Topbp1, DNA topoisomerase 2-binding protein 1, Mus musculus [Q6ZQF0]

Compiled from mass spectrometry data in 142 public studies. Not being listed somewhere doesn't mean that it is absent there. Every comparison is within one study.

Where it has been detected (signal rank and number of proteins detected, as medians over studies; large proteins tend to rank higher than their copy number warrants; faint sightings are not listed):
B cells | #740 of 7500 (1 study)
immortalized macrophages | #810 of 4900 (1 study)
Th17 cells | #1100 of 6000 (1 study)
round spermatids | #1200 of 7000 (1 study)
blood progenitor cells | #1500 of 8300 (1 study)
MH22a cells | #1300 of 6300 (1 study)
NSC-34 cells | #1400 of 6300 (1 study)
retinal progenitor cells | #1300 of 4700 (1 study)
lymph node T cells | #1600 of 7000 (1 study)
MIN6 cells | #1700 of 8300 (1 study)
B16-F10 cells | #1800 of 7400 (1 study)
neocortex | #1500 of 5100 (1 study)
activated T cells | #1000 of 2300 (1 study)
N9 microglia | #1700 of 6300 (1 study)
somites | #1800 of 7500 (1 study)
anterior presomitic mesoderm | #1900 of 7500 (1 study)
posterior presomitic mesoderm | #1900 of 7400 (1 study)
spermatocytes | #1900 of 7000 (1 study)
ML-1 cells | #1900 of 7000 (1 study)
embryo head | #2000 of 7400 (1 study)
pluripotent stem cells | #1900 of 7000 (1 study)
fetal liver HSPCs | #1500 of 3800 (1 study)
embryo | #1800 of 5400 (2 studies, 1200 to 2400)
spermatogonia | #1900 of 5900 (2 studies, 1500 to 2300)
activated splenocytes | #1800 of 5000 (1 study)
Th2 cells | #2100 of 7200 (2 studies, 1500 to 2700)
MII oocytes | #1900 of 5200 (2 studies, 380 to 3400)
Ba/F3 cells | #2000 of 5300 (2 studies, 1900 to 2100)
lung adenocarcinoma cells | #2100 of 5500 (1 study)
MutuDC cells | #2300 of 6400 (1 study)
cytotoxic T cells | #2300 of 6600 (5 studies, 1400 to 2700)
AML cells | #2200 of 5600 (1 study)
embryonic fibroblasts | #2500 of 6400 (12 studies, middle half 2300 to 3200)
forearm bone | #2500 of 6400 (1 study)
T cells | #2600 of 6800 (2 studies, 2000 to 3200)
CGR8 cells | #2400 of 6000 (1 study)
BV-2 cells | #2500 of 6100 (2 studies, 2400 to 2500)
E0771 cells | #2600 of 6000 (1 study)
head | #2600 of 5800 (1 study)
preCFU-E bone marrow progenitors | #2300 of 4400 (1 study)
NIH-3T3 cells | #2600 of 5700 (1 study)
bone marrow pro/pre-B cells | #2300 of 4200 (1 study)
activated B cells | #3200 of 7800 (2 studies, 2800 to 3600)
activated CD4+ T cells | #2500 of 4600 (2 studies, 2200 to 2700)
spinal cord neural stem cells | #2700 of 5400 (1 study)
cortical astrocytes | #3000 of 6500 (1 study)
gastruloids | #2600 of 5000 (1 study)
CD8+ T cells | #3200 of 6900 (6 studies, 1100 to 4500)
embryonic stem cells | #2800 of 5300 (20 studies, middle half 2200 to 3200)
CD4+ T cells | #3300 of 7100 (3 studies, 2500 to 4200)
preMegE bone marrow progenitors | #2600 of 4200 (1 study)
bone marrow monocytes | #2600 of 4200 (1 study)
Hoxb8 progenitor cells | #2800 of 4800 (1 study)
bone marrow-derived macrophages | #3600 of 7800 (3 studies, 2100 to 5500)
testis | #3300 of 6600 (6 studies, 970 to 5000)
osteoclasts | #2400 of 3500 (1 study)
bone marrow inflammatory monocytes | #3400 of 6700 (1 study)
pelvis | #3300 of 6100 (1 study)
bEnd.3 cells | #3200 of 5600 (1 study)
kidney medullary cells | #2800 of 4200 (1 study)
femur | #3500 of 6200 (1 study)
fibroblasts | #3100 of 4800 (1 study)
cortical GFP-negative cells | #3000 of 4700 (1 study)
LLC cells | #3300 of 5500 (1 study)
cortical neurons | #3400 of 5400 (1 study)
mIMCD3 cells | #3500 of 5500 (1 study)
colon epithelial cells | #3700 of 6200 (2 studies, 3000 to 4400)
immortalized bone marrow-derived macrophages | #3500 of 5100 (1 study)
pancreatic epithelial cells | #3600 of 5400 (1 study)
retina | #4300 of 7300 (1 study)
spinal cord stem cell cultures | #4400 of 7700 (1 study)
muscle stem cells | #4200 of 6900 (1 study)
hematopoietic progenitor cells | #4200 of 6600 (1 study)
ovary | #4100 of 5900 (1 study)
C2C12 cells | #4600 of 7200 (1 study)
thymus | #4900 of 8000 (1 study)
IMG microglial cells | #4900 of 7700 (2 studies, 4800 to 5100)
Hepa 1-6 cells | #5300 of 7800 (1 study)
hepatoma cells | #5600 of 8600 (1 study)

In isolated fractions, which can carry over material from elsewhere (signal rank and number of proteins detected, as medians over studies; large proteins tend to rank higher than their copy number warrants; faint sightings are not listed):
embryonic stem cells, nuclear extract | #580 of 3800 (1 study)
pachytene/diplotene/diakinesis spermatocytes, chromatin | #420 of 2000 (1 study)
embryonic stem cells, chromatin | #1100 of 5700 (2 studies, 820 to 1300)
bone marrow, membranes | #2000 of 8500 (1 study)

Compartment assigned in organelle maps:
nuclear chromatin | E14TG2a cells
chromatin | E14TG2a cells

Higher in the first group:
LPS + IL-4 stimulation vs naive — primary B cells from mouse lymph nodes, activated in culture — 15× (n=3)
activated vs naive — primary B cells from mouse lymph nodes — 5.3× (n=3)
LPS and IL-4 (24 h) vs naive — CD19+ B cells sorted from lymph nodes of adult C57BL/6 mice — 2.7× (n=3)
anti-CD40 (40 h) vs naive — B cells purified from lymph nodes of adult C57BL/6 mice — 2.9× (n=3)
anti-CD40 + IL-4 (40 h) vs naive — B cells purified from lymph nodes of adult C57BL/6 mice — 17× (n=3)
anti-IgM (40 h) vs naive — B cells purified from lymph nodes of adult C57BL/6 mice — 20× (n=3)
anti-IgM + anti-CD40 (40 h) vs naive — B cells purified from lymph nodes of adult C57BL/6 mice — 23× (n=3); this study has 2 more such comparisons
CD3/CD28 stimulation for 48 h vs not stimulated, Foxk1 knockout — CD8+ T cells from wild-type mice — 5.1× (n=4)
MG132 (9 h) vs untreated (9 h) — cultured early preimplantation embryos of mice — 2.5× (n=2)
day 21 vs day 7 of osteogenic differentiation — matrix vesicles isolated from extracellular matrix of MC3T3-E1 mouse osteoblast cultures — 1.8× (n=3)
zygotene vs leptotene spermatocytes — sorted male germ cells from mouse testis — 3.7× (n=3)

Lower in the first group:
Eif4a1 knockout vs wild type — splenic B cells from Cd23-cre mice activated for 24 h on CD40L-expressing feeder cells with IL-4 — 2× (n=3)
Myc knockout vs control — splenic follicular B cells from mice, sorted and activated in culture with anti-IgM and IL-4 for 24 h — 1.5× (n=3)
rapamycin vs no rapamycin, both with anti-IgM + anti-CD40 + IL-4 — primary B cells from mouse lymph nodes, activated in culture — 1.5× (n=3)
MYCi361 vs untreated, both activated — primary B cells from mouse lymph nodes — 3× (n=3)
quizartinib (24 h) vs untreated — mouse Ba/F3 cells expressing FLT3-ITD with the insertion in the juxtamembrane domain — 2× (n=4)
quizartinib (24 h) vs untreated — mouse Ba/F3 cells expressing FLT3-ITD with the insertion in the tyrosine kinase domain — 1.6× (n=4)
midostaurin (100 nM, 24 h) vs untreated — subcellular fractions of mouse Ba/F3 cells expressing FLT3-ITD in the juxtamembrane domain — 2.3× (n=3)
Ctu1 knockout vs control, both with 50 nM rapamycin — mouse EPP2 pancreatic cancer cells with doxycycline-induced Cas9 — 1.6× (n=5)
Elp3 knockout vs control, both with 50 nM rapamycin — mouse EPP2 pancreatic cancer cells with doxycycline-induced Cas9 — 1.7× (n=5)
50 nM rapamycin (40 h) vs DMSO in Ctu1 knockout cells — mouse EPP2 pancreatic cancer cells with doxycycline-induced Cas9 — 1.5× (n=5)
50 nM rapamycin (40 h) vs DMSO in Elp3 knockout cells — mouse EPP2 pancreatic cancer cells with doxycycline-induced Cas9 — 1.5× (n=5)
6-AN/Cys@ZIF-8 (24 h) vs untreated — mouse Hepa1-6 hepatoma cells — 1.7× (n=4)
day 4 neutrophils vs day 0 progenitors, control cells — neutrophils differentiated from mouse Hoxb8 cells for 4 days vs mouse Hoxb8 cell-derived progenitors, before differentiation — 2.3× (n=3)
late 1-cell embryos vs MII oocytes — late 1-cell embryos of B6D2F1 mice vs metaphase II oocytes of B6D2F1 mice — 2.6× (n=2)
4F mini-oocytes (day 21) vs in vivo fully grown oocytes — oocyte-like cells (mini-oocytes) induced in culture from mouse embryonic stem cells vs fully grown oocytes collected from ovaries of mice — 2.4× (n=3)
8F mini-oocytes (day 21) vs in vivo fully grown oocytes — oocyte-like cells (mini-oocytes) induced in culture from mouse embryonic stem cells vs fully grown oocytes collected from ovaries of mice — 2.5× (n=3)
postnatal day 5 vs day 2 — oocytes isolated from mouse ovaries — 2.5× (n=6)
LPS vs untreated, in ROSA control knockout cells — RAW264.7-Dox-Cas9 mouse macrophage cells with Cas9 induced by doxycycline — 2.1× (n=3)
4 weeks vs 1 week of age — spleen of C57BL/6J mice — 1.9× (n=10)
8 weeks vs 4 weeks of age — spleen of C57BL/6J mice — 1.7× (n=10)

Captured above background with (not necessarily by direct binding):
HA-IKZF1 wild-type pull-down vs control cells pull-down — anti-HA pull-downs from mouse B3 pre-B cells — 20× (n=3)
EdU pulse-chase (2 h) vs DMSO control with 2 h chase — streptavidin pull-downs of EdU-labelled DNA-bound proteins from murine polyomavirus-infected C57 mouse embryonic fibroblasts — quantified only in Chase EdU (n=5)
MCM2-TurboID pull-down vs control — streptavidin pull-downs of biotinylated proteins from S-phase synchronized mouse NIH3T3 cells — quantified only in MCM2 (n=2)
POLE3-TurboID pull-down vs control — streptavidin pull-downs of biotinylated proteins from S-phase synchronized mouse NIH3T3 cells — quantified only in POLE3 (n=2)
POLE4-TurboID pull-down vs control — streptavidin pull-downs of biotinylated proteins from S-phase synchronized mouse NIH3T3 cells — quantified only in POLE4 (n=2)

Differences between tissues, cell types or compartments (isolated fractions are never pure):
CD11b-high vs CD11b-low precursors, both from control mice — Mus musculus bone marrow monocytes — 2.7× lower (n=4)
GFP-positive interneurons vs GFP-negative cells, both sham — Mus musculus — 2.7× higher (n=6)

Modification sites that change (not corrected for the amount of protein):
S1185 phosphorylation (Q6ZQF0): JAK2 V617F vs wild-type JAK2, both untreated — mouse Ba/F3 pro-B cells expressing JAK2 — 1.5× lower (n=4)
S1380 phosphorylation (Q6ZQF0): etoposide (0.5 µM, 4 h) vs untreated — mouse embryonic stem cells grown in SILAC medium — 3.8× higher (n=2)
S505 phosphorylation (UID50166): 1 Gy X-rays vs unirradiated, 0.5 h after irradiation, in Lig4 knockout cells — Lig4 knockout mouse IB10 embryonic stem cells — 10× higher (n=4)
S505 phosphorylation (UID50166): 1 Gy X-rays vs unirradiated, 0.5 h after irradiation, in Xrcc5 (Ku80) knockout cells — Xrcc5 (Ku80) knockout mouse IB10 embryonic stem cells — 8.2× higher (n=4)
S863 phosphorylation (Q6ZQF0): etoposide (0.5 µM, 4 h) vs untreated — mouse embryonic stem cells grown in SILAC medium — 5.7× higher (n=2)
S863 phosphorylation (Q6ZQF0): day 3 vs day 1 after plating, wild-type Erk1 — mouse NIH3T3 cell clones stably expressing human Erk1 — 2.5× lower (n=3)
S890 phosphorylation (Q6ZQF0): HBSS starvation (1 h) vs fed DMEM, in ULK1-re-expressing cells — ULK1/ULK2 double knockout mouse embryonic fibroblasts — 1.9× higher (n=5)